== Danio rerio ada Adenosine deaminase ==

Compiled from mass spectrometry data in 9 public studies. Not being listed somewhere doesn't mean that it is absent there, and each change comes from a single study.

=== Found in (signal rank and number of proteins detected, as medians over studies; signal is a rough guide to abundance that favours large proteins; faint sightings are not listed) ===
- retina — rank 360 of 1300 (1 study)
- PAC2 cells — rank 810 of 6400 (1 study)
- gastrointestinal tract — rank 520 of 1700 (1 study)
- brain — rank 350 of 710 (1 study)
- larva — rank 1100 of 6000 (1 study)
- larval trunk — rank 1300 of 5700 (1 study)
- eye — rank 1000 of 2700 (1 study)
- atrium — rank 1700 of 5300 (1 study)
- sperm — rank 1800 of 4700 (1 study)
- ventricle — rank 1900 of 5000 (1 study)

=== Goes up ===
- zebrafish PAC2 embryonic cell line cultured cells; day 14 (stationary phase) vs day 8 (exponential phase): 1.6x (n=4)